# Transcription elongation factor A like 3 (Tceal6), Rattus norvegicus

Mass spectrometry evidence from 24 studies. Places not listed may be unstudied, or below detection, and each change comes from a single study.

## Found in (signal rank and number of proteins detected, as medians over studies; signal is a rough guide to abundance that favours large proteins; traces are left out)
- visual cortex: #220 of 1900 (1 study)
- INS-1 cells: #660 of 5000 (1 study)
- brain: #600 of 3900 (3 studies, 430 to 1200)
- cerebellum molecular layer: #810 of 5100 (1 study)
- retina: #220 of 350 (1 study)
- neocortex: #710 of 3300 (1 study)
- cerebellar white matter: #900 of 4900 (1 study)
- hippocampus: #930 of 4800 (7 studies, 580 to 1800)
- medial amygdala: #920 of 4500 (1 study)
- cortical neurons: #970 of 4700 (1 study)
- spinal dorsal horn: #630 of 1700 (1 study)
- INS-1E cells: #2300 of 10000 (1 study)
- cerebral cortex: #1500 of 3900 (1 study)
- neurointermediate lobe of pituitary: #2400 of 7000 (1 study)
- oligodendrocyte precursor cells: #2300 of 3400 (1 study)
- spinal cord: #3600 of 6900 (2 studies, 2500 to 4600)

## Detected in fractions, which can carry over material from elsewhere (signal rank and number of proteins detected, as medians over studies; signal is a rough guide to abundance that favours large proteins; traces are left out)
- INS-1E cells, cytoplasm: #770 of 6800 (1 study)

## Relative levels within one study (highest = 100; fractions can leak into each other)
- fractions of INS-1E cells: cytoplasm 100, whole 18, nucleus 1, membranes 1

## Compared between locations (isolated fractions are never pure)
- femoral bone tissue of rats | defect callus with scaffold vs contralateral bone, diabetic rats, 21 days | 2.1x higher (n=4)
- Rattus norvegicus INS-1E cells | cytoplasm vs total lysate | 4.1x higher (n=3)
- Rattus norvegicus INS-1E cells | membrane fraction vs total lysate | 19x lower (n=3)
- Rattus norvegicus INS-1E cells | nucleus vs total lysate | 16x lower (n=3)